== Whole-cell proteome of a cultured human cell line used as a proteomics reference material (data-independent acquisition) (1 to 519 of 6233) ==

This human cell line was developed as a candidate reference material for calibrating proteomics and transcriptomics workflows. Cells from successive culture generations were lysed in SDS and the proteins digested with trypsin on filters. The peptides were then measured by label-free data-independent acquisition and quantified with a library-free search, so the list reflects the overall protein composition of the whole cells.

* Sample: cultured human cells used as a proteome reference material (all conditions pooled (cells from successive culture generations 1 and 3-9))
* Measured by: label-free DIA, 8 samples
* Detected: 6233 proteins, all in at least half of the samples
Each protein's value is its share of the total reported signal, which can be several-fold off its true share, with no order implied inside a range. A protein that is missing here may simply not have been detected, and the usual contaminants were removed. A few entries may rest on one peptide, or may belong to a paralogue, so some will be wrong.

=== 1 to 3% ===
Symbol	Description
ACTB	Actin, cytoplasmic 1
GAPDH	Glyceraldehyde-3-phosphate dehydrogenase
H2AC11/H2AC20/H2AC18/…	Histone H2A type 1
H2BC12/H2BC12L/H2BC5/…	Histone H2B type 1-K
H4C1	Histone H4

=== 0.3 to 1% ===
Gene	Protein name
AKR1B10	Aldo-keto reductase family 1 member B10
AKR1C1	Aldo-keto reductase family 1 member C1
ALDH1A1	Aldehyde dehydrogenase 1A1
ALDOA	Fructose-bisphosphate aldolase A
ANXA2	Annexin A2
CFL1	Cofilin-1
EEF1A1	Elongation factor 1-alpha 1
ENO1	Alpha-enolase
G6PD	Glucose-6-phosphate 1-dehydrogenase
H3C1/H3-4/H3C15	Histone H3.1
HSP90AB1	Heat shock protein HSP 90-beta
HSPA1A/HSPA1B	Heat shock 70 kDa protein 1A
HSPA8	Heat shock cognate 71 kDa protein
HSPB1	Heat shock protein beta-1
KRT18	Keratin, type I cytoskeletal 18
KRT19	Keratin, type I cytoskeletal 19
KRT20	Keratin, type I cytoskeletal 20
KRT8	Keratin, type II cytoskeletal 8
LDHB	L-lactate dehydrogenase B chain
PFN1	Profilin-1
PGK1	Phosphoglycerate kinase 1
PKM	Pyruvate kinase PKM
PPIA	Peptidyl-prolyl cis-trans isomerase A
S100A11	Protein S100-A11
S100A4	Protein S100-A4
S100A6	Protein S100-A6
TKT	Transketolase
TUBA1B	Tubulin alpha-1B chain
TUBB	Tubulin beta chain
TXN	Thioredoxin
UGDH	UDP-glucose 6-dehydrogenase
YWHAG	14-3-3 protein gamma
YWHAZ	14-3-3 protein zeta/delta

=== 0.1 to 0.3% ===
Gene	Protein
ACTA2/ACTG2	Actin, aortic smooth muscle
ACTG1	Actin, cytoplasmic 2
ACTN1	Alpha-actinin-1
AHCY	Adenosylhomocysteinase
AHNAK	Neuroblast differentiation-associated protein AHNAK
AKR1B1	Aldo-keto reductase family 1 member B1
ALDH2	Aldehyde dehydrogenase, mitochondrial
ANXA1	Annexin A1
ANXA5	Annexin A5
ARF3/ARF1	ADP-ribosylation factor 3
ASB1	Ankyrin repeat and SOCS box protein 1
ASPH	Aspartyl/asparaginyl beta-hydroxylase
ATP5F1A	ATP synthase F(1) complex subunit alpha, mitochondrial
ATP5F1B	ATP synthase F(1) complex subunit beta, mitochondrial
CALM1/CALM2/CALM3	Calmodulin-1
CALR	Calreticulin
CANX	Calnexin
CAPG	Macrophage-capping protein
CES1	Liver carboxylesterase 1
CLTC	Clathrin heavy chain 1
CMTR2	Cap-specific mRNA (nucleoside-2'-O-)-methyltransferase 2
CTSB	Cathepsin B
EEF1D	Elongation factor 1-delta
EEF1G	Elongation factor 1-gamma
EEF2	Elongation factor 2
EIF4A1	Eukaryotic initiation factor 4A-I
EIF4A2	Eukaryotic initiation factor 4A-II
ENO2	Gamma-enolase
EPHX1	Epoxide hydrolase 1
FLNA	Filamin-A
H1-4	Histone H1.4
H1-5	Histone H1.5
H2AC21	Histone H2A type 2-B
HNRNPA1	Heterogeneous nuclear ribonucleoprotein A1
HNRNPA2B1	Heterogeneous nuclear ribonucleoproteins A2/B1
HNRNPC	Heterogeneous nuclear ribonucleoproteins C1/C2
HNRNPD	Heterogeneous nuclear ribonucleoprotein D0
HNRNPH1	Heterogeneous nuclear ribonucleoprotein H
HNRNPK	Heterogeneous nuclear ribonucleoprotein K
HNRNPM	Heterogeneous nuclear ribonucleoprotein M
HNRNPU	Heterogeneous nuclear ribonucleoprotein U
HSP90AA1	Heat shock protein HSP 90-alpha
HSP90B1	Endoplasmin
HSPA5	Endoplasmic reticulum chaperone BiP
HSPA9	Stress-70 protein, mitochondrial
HSPD1	60 kDa heat shock protein, mitochondrial
HSPE1	10 kDa heat shock protein, mitochondrial
KRT7	Keratin, type II cytoskeletal 7
LDHA	L-lactate dehydrogenase A chain
LMNA	Prelamin-A/C
MAN2C1	Alpha-mannosidase 2C1
MDH2	Malate dehydrogenase, mitochondrial
MED27	Mediator of RNA polymerase II transcription subunit 27
MGST1	Microsomal glutathione S-transferase 1
MSN	Moesin
NAMPT	Nicotinamide phosphoribosyltransferase
NCL	Nucleolin
NME2	Nucleoside diphosphate kinase B
NPM1	Nucleophosmin
NUP205	Nuclear pore complex protein Nup205
P4HB	Protein disulfide-isomerase
PA2G4	Proliferation-associated protein 2G4
PCBP2	Poly(rC)-binding protein 2
PDIA3	Protein disulfide-isomerase A3
PGD	6-phosphogluconate dehydrogenase, decarboxylating
PHB1	Prohibitin 1
PPIB	Peptidyl-prolyl cis-trans isomerase B
PRDX1	Peroxiredoxin-1
PRDX6	Peroxiredoxin-6
PSAP	Prosaposin
PSMC3	26S proteasome regulatory subunit 6A
PTGES3	Prostaglandin E synthase 3
PTGR1	Prostaglandin reductase 1
PTMA	Prothymosin alpha
RAB7A	Ras-related protein Rab-7a
RAN	GTP-binding nuclear protein Ran
RPL13A	Large ribosomal subunit protein uL13
RPL18	Large ribosomal subunit protein eL18
RPL19	Large ribosomal subunit protein eL19
RPL22	Large ribosomal subunit protein eL22
RPL4	Large ribosomal subunit protein uL4
RPL7	Large ribosomal subunit protein uL30
RPLP1	Large ribosomal subunit protein P1
RPLP2	Large ribosomal subunit protein P2
RPS13	Small ribosomal subunit protein uS15
RPS18	Small ribosomal subunit protein uS13
RPS2	Small ribosomal subunit protein uS5
RPS27A	Ubiquitin-ribosomal protein eS31 fusion protein
RPS3	Small ribosomal subunit protein uS3
RPS3A	Small ribosomal subunit protein eS1
RPS4X	Small ribosomal subunit protein eS4, X isoform
RPS6	Small ribosomal subunit protein eS6
RPS9	Small ribosomal subunit protein uS4
RPSA	Small ribosomal subunit protein uS2
RTN4	Reticulon-4
S100A10	Protein S100-A10
S100P	Protein S100-P
SET	Protein SET
SLC25A3	Solute carrier family 25 member 3
SLC25A5	ADP/ATP translocase 2
STIP1	Stress-induced-phosphoprotein 1
TALDO1	Transaldolase
TMPO	Lamina-associated polypeptide 2, isoform alpha
TPI1	Triosephosphate isomerase
TPM4	Tropomyosin alpha-4 chain
TUBB4B	Tubulin beta-4B chain
UBA1	Ubiquitin-like modifier-activating enzyme 1
VCP	Transitional endoplasmic reticulum ATPase
VDAC1	Non-selective voltage-gated ion channel VDAC1
YWHAB	14-3-3 protein beta/alpha
YWHAE	14-3-3 protein epsilon

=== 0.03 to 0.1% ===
Gene	Protein name
AARS1	Alanine--tRNA ligase, cytoplasmic
ACTN4	Alpha-actinin-4
ACTR2	Actin-related protein 2
ADSS2	Adenylosuccinate synthetase isozyme 2
AGR2	Anterior gradient protein 2 homolog
AHNAK2	Protein AHNAK2
AHSA1	Activator of 90 kDa heat shock protein ATPase homolog 1
ALDH3A1	Aldehyde dehydrogenase, dimeric NADP-preferring
ALDOC	Fructose-bisphosphate aldolase C
ALYREF	THO complex subunit 4
ANP32A	Acidic leucine-rich nuclear phosphoprotein 32 family member A
ANP32B	Acidic leucine-rich nuclear phosphoprotein 32 family member B
ANXA11	Annexin A11
ANXA4	Annexin A4
AP2A1	AP-2 complex subunit alpha-1
APMAP	Adipocyte plasma membrane-associated protein
APRT	Adenine phosphoribosyltransferase
ARF4	ADP-ribosylation factor 4
ARHGDIA	Rho GDP-dissociation inhibitor 1
ARPC4	Actin-related protein 2/3 complex subunit 4
ATP1A1	Sodium/potassium-transporting ATPase subunit alpha-1
ATP2A2	Sarcoplasmic/endoplasmic reticulum calcium ATPase 2
BANF1	Barrier-to-autointegration factor
BCAP31	B-cell receptor-associated protein 31
BLMH	Bleomycin hydrolase
BLVRB	Flavin reductase (NADPH)
BOLA2	BolA-like protein 2
C1QBP	Complement component 1 Q subcomponent-binding protein, mitochondrial
CACNG6	Voltage-dependent calcium channel gamma-6 subunit
CACYBP	Calcyclin-binding protein
CALU	Calumenin
CAND1	Cullin-associated NEDD8-dissociated protein 1
CAP1	Adenylyl cyclase-associated protein 1
CAPN2	Calpain-2 catalytic subunit
CAPNS1	Calpain small subunit 1
CAPZB	F-actin-capping protein subunit beta
CAV1	Caveolin-1
CAV2	Caveolin-2
CBR1	Carbonyl reductase [NADPH] 1
CBR3	Carbonyl reductase [NADPH] 3
CCT2	T-complex protein 1 subunit beta
CCT3	T-complex protein 1 subunit gamma
CCT4	T-complex protein 1 subunit delta
CCT5	T-complex protein 1 subunit epsilon
CCT6A	T-complex protein 1 subunit zeta
CCT7	T-complex protein 1 subunit eta
CCT8	T-complex protein 1 subunit theta
CD63	CD63 antigen
CEP72	Centrosomal protein of 72 kDa
CKAP4	Cytoskeleton-associated protein 4
CLIC1	Chloride intracellular channel protein 1
CLP1	Polyribonucleotide 5'-hydroxyl-kinase Clp1
CLTA	Clathrin light chain A
CNDP2	Cytosolic non-specific dipeptidase
COLGALT1	Procollagen galactosyltransferase 1
COPA	Coatomer subunit alpha
COX4I1	Cytochrome c oxidase subunit 4 isoform 1, mitochondrial
COX5A	Cytochrome c oxidase subunit 5A, mitochondrial
COX7A2	Cytochrome c oxidase subunit 7A2, mitochondrial
CS	Citrate synthase, mitochondrial
CSE1L	Exportin-2
CSTB	Cystatin-B
CTSD	Cathepsin D
CTSL	Procathepsin L
CTTN	Src substrate cortactin
CYB5B	Cytochrome b5 type B
CYP11B2	Cytochrome P450 11B2, mitochondrial
CYRIB	CYFIP-related Rac1 interactor B
DAD1	Dolichyl-diphosphooligosaccharide--protein glycosyltransferase subunit DAD1
DBI	Acyl-CoA-binding protein
DDOST	Dolichyl-diphosphooligosaccharide--protein glycosyltransferase 48 kDa subunit
DDT	D-dopachrome decarboxylase
DDX39B	Spliceosome RNA helicase DDX39B
DDX3X	ATP-dependent RNA helicase DDX3X
DDX5	Probable ATP-dependent RNA helicase DDX5
DHX9	ATP-dependent RNA helicase A
DLD	Dihydrolipoyl dehydrogenase, mitochondrial
DNM2	Dynamin-2
DSTN	Destrin
ECH1	Delta(3,5)-Delta(2,4)-dienoyl-CoA isomerase, mitochondrial
EEF1B2	Elongation factor 1-beta
EFTUD2	116 kDa U5 small nuclear ribonucleoprotein component
EIF2S1	Eukaryotic translation initiation factor 2 subunit 1
EIF2S2	Eukaryotic translation initiation factor 2 subunit 2
EIF3A	Eukaryotic translation initiation factor 3 subunit A
EIF4A3	Eukaryotic initiation factor 4A-III
EIF4B	Eukaryotic translation initiation factor 4B
EIF4G1	Eukaryotic translation initiation factor 4 gamma 1
EIF4H	Eukaryotic translation initiation factor 4H
EIF5A	Eukaryotic translation initiation factor 5A-1
EIF6	Eukaryotic translation initiation factor 6
ELAVL1	ELAV-like protein 1
ELOB	Elongin-B
EPRS1	Bifunctional glutamate/proline--tRNA ligase
ERH	Enhancer of rudimentary homolog
ERP29	Endoplasmic reticulum resident protein 29
ETFA	Electron transfer flavoprotein subunit alpha, mitochondrial
ETFB	Electron transfer flavoprotein subunit beta
EZR	Ezrin
FABP5	Fatty acid-binding protein 5
FASN	Fatty acid synthase
FERMT3	Fermitin family homolog 3
FKBP1A	Peptidyl-prolyl cis-trans isomerase FKBP1A
FKBP4	Peptidyl-prolyl cis-trans isomerase FKBP4
FLNB	Filamin-B
FTL	Ferritin light chain
FUBP1	Far upstream element-binding protein 1
FUS	RNA-binding protein FUS
GALNT18	Polypeptide N-acetylgalactosaminyltransferase 18
GALNT7	N-acetylgalactosaminyltransferase 7
GANAB	Neutral alpha-glucosidase AB
GARS1	Glycine--tRNA ligase
GCLM	Glutamate--cysteine ligase regulatory subunit
GDI2	Rab GDP dissociation inhibitor beta
GFPT1	Glutamine--fructose-6-phosphate aminotransferase [isomerizing] 1
GLUD1	Glutamate dehydrogenase 1, mitochondrial
GNS	N-acetylglucosamine-6-sulfatase
GOT2	Aspartate aminotransferase, mitochondrial
GPI	Glucose-6-phosphate isomerase
GSR	Glutathione reductase, mitochondrial
GSTO1	Glutathione S-transferase omega-1
GSTP1	Glutathione S-transferase P
H1-2	Histone H1.2
H2AZ1/H2AZ2	Histone H2A.Z
H2BC26	Histone H2B type 3-B
H3-7	Histone H3-7
HADHB	Trifunctional enzyme subunit beta, mitochondrial
HAGH	Hydroxyacylglutathione hydrolase, mitochondrial
HAS1	Hyaluronan synthase 1
HDAC1	Histone deacetylase 1
HDGF	Hepatoma-derived growth factor
HEXB	Beta-hexosaminidase subunit beta
HIC2	Hypermethylated in cancer 2 protein
HK1	Hexokinase-1
HM13	Signal peptide peptidase
HMGA1	High mobility group protein HMG-I/HMG-Y
HMGB1	High mobility group protein B1
HMGB2	High mobility group protein B2
HMGB3	High mobility group protein B3
HNRNPA3	Heterogeneous nuclear ribonucleoprotein A3
HNRNPAB	Heterogeneous nuclear ribonucleoprotein A/B
HNRNPDL	Heterogeneous nuclear ribonucleoprotein D-like
HNRNPF	Heterogeneous nuclear ribonucleoprotein F
HNRNPH3	Heterogeneous nuclear ribonucleoprotein H3
HNRNPL	Heterogeneous nuclear ribonucleoprotein L
HNRNPR	Heterogeneous nuclear ribonucleoprotein R
HPGD	15-hydroxyprostaglandin dehydrogenase [NAD(+)]
HSD17B10	3-hydroxyacyl-CoA dehydrogenase type-2
HSPA1L	Heat shock 70 kDa protein 1-like
HSPA4	Heat shock 70 kDa protein 4
HSPH1	Heat shock protein 105 kDa
HYOU1	Hypoxia up-regulated protein 1
IDH1	Isocitrate dehydrogenase [NADP] cytoplasmic
IDH2	Isocitrate dehydrogenase [NADP], mitochondrial
ILF2	Interleukin enhancer-binding factor 2
ILF3	Interleukin enhancer-binding factor 3
IPO7	Importin-7
IQGAP1	Ras GTPase-activating-like protein IQGAP1
KHSRP	Far upstream element-binding protein 2
KPNB1	Importin subunit beta-1
LAMP2	Lysosome-associated membrane glycoprotein 2
LASP1	LIM and SH3 domain protein 1
LGALS1	Galectin-1
LGALS3	Galectin-3
LGALS3BP	Galectin-3-binding protein
LGALS4	Galectin-4
LMNB1	Lamin-B1
LMNB2	Lamin-B2
LONP1	Lon protease homolog, mitochondrial
LRPPRC	Leucine-rich PPR motif-containing protein, mitochondrial
LRRC59	Leucine-rich repeat-containing protein 59
MACROH2A1	Core histone macro-H2A.1
MAPRE1	Microtubule-associated protein RP/EB family member 1
MARCKS	Myristoylated alanine-rich C-kinase substrate
MCM3	DNA replication licensing factor MCM3
MDH1	Malate dehydrogenase, cytoplasmic
MGST2	Microsomal glutathione S-transferase 2
MIF	Macrophage migration inhibitory factor
MLEC	Malectin
MRPL12	Large ribosomal subunit protein bL12m
MTDH	Protein LYRIC
MTHFD1	C-1-tetrahydrofolate synthase, cytoplasmic
MYH10	Myosin-10
MYH9	Myosin-9
MYL12B/MYL12A	Myosin regulatory light chain 12B
MYL6	Myosin light polypeptide 6
MYL6B	Myosin light chain 6B
MYOM1	Myomesin-1
NACA	Nascent polypeptide-associated complex subunit alpha, muscle-specific form
NAP1L1	Nucleosome assembly protein 1-like 1
NARS1	Asparagine--tRNA ligase, cytoplasmic
NAXE	NAD(P)H-hydrate epimerase
NHERF1	Na(+)/H(+) exchange regulatory cofactor NHE-RF1
NME1	Nucleoside diphosphate kinase A
NONO	Non-POU domain-containing octamer-binding protein
NOP58	Nucleolar protein 58
NPC1	NPC intracellular cholesterol transporter 1
NPHS1	Nephrin
NUP93	Nuclear pore complex protein Nup93
PABPC1	Polyadenylate-binding protein 1
PAICS	Bifunctional phosphoribosylaminoimidazole carboxylase/phosphoribosylaminoimidazole succinocarboxamide synthetase
PARK7	Parkinson disease protein 7
PCBP1	Poly(rC)-binding protein 1
PCNA	Proliferating cell nuclear antigen
PDIA4	Protein disulfide-isomerase A4
PDIA6	Protein disulfide-isomerase A6
PEBP1	Phosphatidylethanolamine-binding protein 1
PFKP	ATP-dependent 6-phosphofructokinase, platelet type
PGAM1	Phosphoglycerate mutase 1
PGAM5	Serine/threonine-protein phosphatase PGAM5, mitochondrial
PHB2	Prohibitin-2
PLEC	Plectin
PLS3	Plastin-3
POR	NADPH--cytochrome P450 reductase
PRDX3	Thioredoxin-dependent peroxide reductase, mitochondrial
PRDX5	Peroxiredoxin-5, mitochondrial
PRKCSH	Glucosidase 2 subunit beta
PRKDC	DNA-dependent protein kinase catalytic subunit
PRMT1	Protein arginine N-methyltransferase 1
PSMA1	Proteasome subunit alpha type-1
PSMA4	Proteasome subunit alpha type-4
PSMA6	Proteasome subunit alpha type-6
PSMA7	Proteasome subunit alpha type-7
PSMB1	Proteasome subunit beta type-1
PSMB2	Proteasome subunit beta type-2
PSMD3	26S proteasome non-ATPase regulatory subunit 3
PSME1	Proteasome activator complex subunit 1
PTBP1	Polypyrimidine tract-binding protein 1
PYCARD	Apoptosis-associated speck-like protein containing a CARD
PYGB	Glycogen phosphorylase, brain form
RAB11A	Ras-related protein Rab-11A
RAB1B	Ras-related protein Rab-1B
RAB2A	Ras-related protein Rab-2A
RAB5C	Ras-related protein Rab-5C
RAC1	Ras-related C3 botulinum toxin substrate 1
RACK1	Small ribosomal subunit protein RACK1
RALY	RNA-binding protein Raly
RANBP1	Ran-specific GTPase-activating protein
RAP1B	Ras-related protein Rap-1b
RBMX	RNA-binding motif protein, X chromosome
RCN1	Reticulocalbin-1
RDX	Radixin
RECQL	ATP-dependent DNA helicase Q1
RHOC	Rho-related GTP-binding protein RhoC
RNH1	Ribonuclease inhibitor
RPL10	Large ribosomal subunit protein uL16
RPL10A	Large ribosomal subunit protein uL1
RPL11	Large ribosomal subunit protein uL5
RPL12	Large ribosomal subunit protein uL11
RPL13	Large ribosomal subunit protein eL13
RPL14	Large ribosomal subunit protein eL14
RPL15	Large ribosomal subunit protein eL15
RPL17	Large ribosomal subunit protein uL22
RPL18A	Large ribosomal subunit protein eL20
RPL23	Large ribosomal subunit protein uL14
RPL23A	Large ribosomal subunit protein uL23
RPL24	Large ribosomal subunit protein eL24
RPL26	Large ribosomal subunit protein uL24
RPL27	Large ribosomal subunit protein eL27
RPL27A	Large ribosomal subunit protein uL15
RPL28	Large ribosomal subunit protein eL28
RPL3	Large ribosomal subunit protein uL3
RPL30	Large ribosomal subunit protein eL30
RPL31	Large ribosomal subunit protein eL31
RPL34	Large ribosomal subunit protein eL34
RPL35	Large ribosomal subunit protein uL29
RPL35A	Large ribosomal subunit protein eL33
RPL36	Large ribosomal subunit protein eL36
RPL5	Large ribosomal subunit protein uL18
RPL6	Large ribosomal subunit protein eL6
RPL7A	Large ribosomal subunit protein eL8
RPL8	Large ribosomal subunit protein uL2
RPL9	Large ribosomal subunit protein uL6
RPLP0	Large ribosomal subunit protein uL10
RPN1	Dolichyl-diphosphooligosaccharide--protein glycosyltransferase subunit 1
RPN2	Dolichyl-diphosphooligosaccharide--protein glycosyltransferase subunit 2
RPS10	Small ribosomal subunit protein eS10
RPS11	Small ribosomal subunit protein uS17
RPS12	Small ribosomal subunit protein eS12
RPS14	Small ribosomal subunit protein uS11
RPS15A	Small ribosomal subunit protein uS8
RPS16	Small ribosomal subunit protein uS9
RPS17	Small ribosomal subunit protein eS17
RPS19	Small ribosomal subunit protein eS19
RPS20	Small ribosomal subunit protein uS10
RPS21	Small ribosomal subunit protein eS21
RPS23	Small ribosomal subunit protein uS12
RPS24	Small ribosomal subunit protein eS24
RPS25	Small ribosomal subunit protein eS25
RPS26	Small ribosomal subunit protein eS26
RPS28	Small ribosomal subunit protein eS28
RPS5	Small ribosomal subunit protein uS7
RPS7	Small ribosomal subunit protein eS7
RPS8	Small ribosomal subunit protein eS8
RSL1D1	Ribosomal L1 domain-containing protein 1
RUVBL1	RuvB-like 1
SCARB1	Scavenger receptor class B member 1
SDCBP	Syntenin-1
SEC61G	Protein transport protein Sec61 subunit gamma
SEPTIN9	Septin-9
SERBP1	SERPINE1 mRNA-binding protein 1
SERPINH1	Serpin H1
SF3B1	Splicing factor 3B subunit 1
SFPQ	Splicing factor, proline- and glutamine-rich
SHMT2	Serine hydroxymethyltransferase, mitochondrial
SIKE1	Suppressor of IKBKE 1
SLC1A5	Neutral amino acid transporter B(0)
SLC25A13	Electrogenic aspartate/glutamate antiporter SLC25A13, mitochondrial
SLC25A6	ADP/ATP translocase 3
SND1	Staphylococcal nuclease domain-containing protein 1
SNRNP70	U1 small nuclear ribonucleoprotein 70 kDa
SNRPD2	Small nuclear ribonucleoprotein Sm D2
SNRPD3	Small nuclear ribonucleoprotein Sm D3
SOD1	Superoxide dismutase [Cu-Zn]
SPTAN1	Spectrin alpha chain, non-erythrocytic 1
SPTBN1	Spectrin beta chain, non-erythrocytic 1
SQOR	Sulfide:quinone oxidoreductase, mitochondrial
SQSTM1	Sequestosome-1
SRC	Proto-oncogene tyrosine-protein kinase Src
SRP9	Signal recognition particle 9 kDa protein
SRSF1	Serine/arginine-rich splicing factor 1
SRSF2	Serine/arginine-rich splicing factor 2
SRSF3	Serine/arginine-rich splicing factor 3
SRSF6	Serine/arginine-rich splicing factor 6
SRSF7	Serine/arginine-rich splicing factor 7
SRSF9	Serine/arginine-rich splicing factor 9
SSBP1	Single-stranded DNA-binding protein, mitochondrial
SSR4	Translocon-associated protein subunit delta
ST13	Hsc70-interacting protein
SUB1	Activated RNA polymerase II transcriptional coactivator p15
SYNCRIP	Heterogeneous nuclear ribonucleoprotein Q
SYPL1	Synaptophysin-like protein 1
TAGLN2	Transgelin-2
TARS1	Threonine--tRNA ligase 1, cytoplasmic
TARS3	Threonine--tRNA ligase 2, cytoplasmic
TCP1	T-complex protein 1 subunit alpha
TES	Testin
TFRC	Transferrin receptor protein 1
TGM2	Protein-glutamine gamma-glutamyltransferase 2
TIMM13	Mitochondrial import inner membrane translocase subunit Tim13
TMEM109	Voltage-gated monoatomic cation channel TMEM109
TMEM214	Transmembrane protein 214
TOMM22	Mitochondrial import receptor subunit TOM22 homolog
TOMM40	Mitochondrial import receptor subunit TOM40 homolog
TOMM6	Mitochondrial import receptor subunit TOM6 homolog
TPD52L2	Tumor protein D54
TPM3	Tropomyosin alpha-3 chain
TRIM28	Transcription intermediary factor 1-beta
TUBA1C	Tubulin alpha-1C chain
TUBB3	Tubulin beta-3 chain
TUFM	Elongation factor Tu, mitochondrial
TXNRD1	Thioredoxin reductase 1, cytoplasmic
UBE2I	SUMO-conjugating enzyme UBC9
UBE2N	Ubiquitin-conjugating enzyme E2 N
UBE2V1	Ubiquitin-conjugating enzyme E2 variant 1
UCHL1	Ubiquitin carboxyl-terminal hydrolase isozyme L1
UGP2	UTP--glucose-1-phosphate uridylyltransferase
UGT1A6	UDP-glucuronosyltransferase 1A6
UGT1A8	UDP-glucuronosyltransferase 1A8
UQCRC1	Cytochrome b-c1 complex subunit 1, mitochondrial
VAPA	Vesicle-associated membrane protein-associated protein A
VAT1	Synaptic vesicle membrane protein VAT-1 homolog
VDAC2	Non-selective voltage-gated ion channel VDAC2
WDR1	WD repeat-containing protein 1
XRCC5	X-ray repair cross-complementing protein 5
XRCC6	X-ray repair cross-complementing protein 6
YBX1	Y-box-binding protein 1
YWHAH	14-3-3 protein eta
YWHAQ	14-3-3 protein theta
ZNF324/ZNF324B	Zinc finger protein 324A

The top of the list is dominated by histones, actin, elongation factor 1-alpha, glycolytic enzymes and chaperones. Keratins 8, 18, 19 and 20 point to an epithelial origin, and AKR1B10, AKR1C1 and ALDH1A1 are prominent. The smooth-muscle actin entry may partly reflect peptides shared with the cytoplasmic actins.